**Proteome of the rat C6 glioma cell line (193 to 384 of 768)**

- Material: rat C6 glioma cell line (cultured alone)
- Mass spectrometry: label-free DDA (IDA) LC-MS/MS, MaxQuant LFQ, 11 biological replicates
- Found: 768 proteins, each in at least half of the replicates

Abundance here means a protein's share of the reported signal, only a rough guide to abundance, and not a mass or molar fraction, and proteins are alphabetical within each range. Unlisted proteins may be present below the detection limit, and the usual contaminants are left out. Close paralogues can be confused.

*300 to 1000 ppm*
gene,accession
Acat1,P17764
Acat2,Q5XI22
Acly,P16638
Actbl2,D3ZRN3
Actr2,Q5M7U6
Akr1a1,P51635
Aldh1a3,Q8K4D8
Aldh7a1,Q64057
Anp32b,Q9EST6
Anp32e,Q5XIE0
Ap2b1,P62944
Arpc1b,O88656
Arpc3,B2GV73
Arpc4,B2RZ72
Asah1,Q6P7S1
Atp2a2,P11507
Atp5mf,D3ZAF6
Atp5pb,P19511
Atp5pd,P31399
Banf1,Q9R1T1
C1qbp,O35796
Ca9,F7FL00
Capn2,Q07009
Capns1,Q64537
Capza2,Q3T1K5
Capzb,Q5XI32
Cat,P04762
Cav1,P41350
Cbr1,P47727
Cct4,Q7TPB1
Cct6a,Q3MHS9
Cct8,D4ACB8
Cd9,P40241
Cdc42,Q8CFN2
Ckap4,D3ZH41
Clic1,Q6MG61
Clic4,Q9Z0W7
Cmpk1,Q4KM73
Cnn3,P37397
Cnp,P13233
Copa,G3V6T1
Copb1,P23514
Cox5a,P11240
Cox6b1,D3ZSB0
Cspg4,Q00657
Csrp1,P47875
Ctsb,P00787
Ctsd,P24268
Ddost,Q641Y0
Dlat,P08461
Dld,Q6P6R2
Eci1,P23965
Eef1d,Q68FR9
Eif4a1,Q6P3V8
Enpp1,Q924C3
Eprs,A0A0G2JZI2
Etfa,P13803
Fam162a,Q4QQV3
Fdps,P05369
Flna,C0JPT7
Gars1,Q5I0G4
Gatm,P50442
Gbp2,Q63663
Gdi1,P50398
Gfap,P47819
Gnai2,P04897
Gpd2,P35571
Hadh,Q9WVK7
Hint1,P62959
Hist1h1c,A0A0G2K654
Hnrnpc,G3V9R8
Hnrnpf,Q794E4
Hnrnpl,F1LQ48
Hnrnpm,Q62826
Hprt1,P27605
Hsd17b10,O70351
Hspa4,O88600
Htra1,Q9QZK5
Hyou1,Q63617
Idh3a,Q99NA5
Itgb1,P49134
Lap3,Q68FS4
Ldhb,P42123
Lmnb1,P70615
LOC681410,F1M3H8
Lonp1,Q924S5
Lrrc59,Q5RJR8
Map4,Q5M7W5
Matr3,P43244
Mtap,A0A0G2K583
Mtch2,A0A0G2K459
Mtpn,P62775
Nampt,Q80Z29
Nars,F1LPV0
Ndrg1,Q6JE36
Ndufs1,Q66HF1
Nedd4,Q62940
Niban2,B4F7E8
Nqo1,P05982
Nucb1,Q63083
Pafah1b2,O35264
Park7,O88767
Pcbp2,Q4V8F6
Pdha1,P26284
Pdhb,P49432
Pdia4,G3V6T7
Pea15,Q5U318
Pgd,P85968
Pgls,P85971
Pgm1,P38652
Phb2,Q5XIH7
Ppp1cb,P62142
Prdx3,Q9Z0V6
Prdx6,O35244
Psma5,P34064
Psmb1,P18421
Psmb3,P40112
Psmc3,Q63569
Psmd11,F1LMZ8
Psmd13,B0BN93
Psmd2,Q4FZT9
Psme1,Q63797
Psme2,Q63798
Rab1A,Q6NYB7
Rab7a,P09527
Ran/Rasl2-9,P62828
Ranbp1,D4A2G9
Rap1b,Q62636
Rars1,P40329
Rbbp4,D4A250
Rpl10,Q6PDV7
Rpl10a,P62907
Rpl12,P23358
Rpl13,P41123
Rpl14,Q63507
Rpl15,P61314
Rpl17,P24049
Rpl23,P62832
Rpl24,P83732
Rpl31,P62902
Rpl6,P21533
Rpl7,P05426
Rpn1,P07153
Rpn2,P25235
Rps10,P63326
Rps15a,P62246
Rps16,P62250
Rps17,P04644
Rps18,P62271
Rps19,P17074
Rps2,P27952
Rps25,P62853
Rps27a/Uba52/Ubb,P62982
Rps28,P62859
Rps3,P62909
Rps8,P62243
Rps9,P29314
Rtn4,Q9JK11
Sdha,Q920L2
Sdhb,P21913
Sec31a,Q9Z2Q1
Septin2,Q91Y81
Septin7,Q9WVC0
Serbp1,Q6AXS5
Set,Q63945
Sfpq,A0A0G2K8K0
Sfxn3,Q9JHY2
Slc25a1,P32089
Slc25a11,P97700
Slc4a7,Q9R1N3
Snd1,Q66X93
Sod2,P07895
Srsf7,D4A720
St13,P50503
Stip1,O35814
Surf4,Q7TP91
Taldo1,Q9EQS0
Tardbp,I6L9G6
Tcp1,P28480
Tmed10,Q63584
Tmpo,Q62733
Tubb6,Q4QQV0
Tufm,P85834
Txndc5,D3ZZC1
Txnrd1,O89049
Uba1y,A0A0G2K8A5
Ube2n,Q9EQX9
Uchl1,Q00981
Uqcrc1,Q68FY0
Uqcrc2,P32551
Wars1,Q6P7B0
Xpo1,Q80U96